Dmel\CG3909 Uncharacterized protein, Drosophila melanogaster

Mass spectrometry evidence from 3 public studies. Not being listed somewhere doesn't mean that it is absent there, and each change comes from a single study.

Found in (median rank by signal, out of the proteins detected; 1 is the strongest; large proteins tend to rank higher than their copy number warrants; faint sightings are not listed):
- prepupa; #2700 of 6900 (1 study)
- larva; #3000 of 5000 (1 study)

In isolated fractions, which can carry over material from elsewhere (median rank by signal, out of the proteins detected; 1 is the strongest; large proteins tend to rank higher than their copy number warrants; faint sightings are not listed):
- L2-4 cells, cytoplasm; #900 of 3300 (1 study)
- L2-4 cells, soluble nuclear extract; #1000 of 3800 (1 study)

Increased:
- dissected guts of adult male Drosophila melanogaster; P. entomophila infection (6 h) vs uninfected: 1.9-fold (n=5)
- dissected guts of adult male Drosophila melanogaster; P. entomophila infection (16 h) vs uninfected: 1.9-fold (n=5)
- dissected guts of adult female Drosophila melanogaster; P. entomophila infection (16 h) vs uninfected: 2.4-fold (n=5)